== UBX domain-containing protein (CTHT_0069140) in Chaetomium thermophilum ==

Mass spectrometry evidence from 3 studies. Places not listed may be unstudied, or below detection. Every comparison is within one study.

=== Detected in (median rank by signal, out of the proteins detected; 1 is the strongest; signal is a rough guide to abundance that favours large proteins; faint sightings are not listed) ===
- mycelium  rank 780 of 3700 (1 study)
- cultured cells  rank 1100 of 5000 (1 study)

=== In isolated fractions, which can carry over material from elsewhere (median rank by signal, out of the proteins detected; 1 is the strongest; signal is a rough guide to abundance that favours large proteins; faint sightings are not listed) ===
- cultured cells, high-molecular-weight SEC fractions  rank 300 of 3000 (1 study)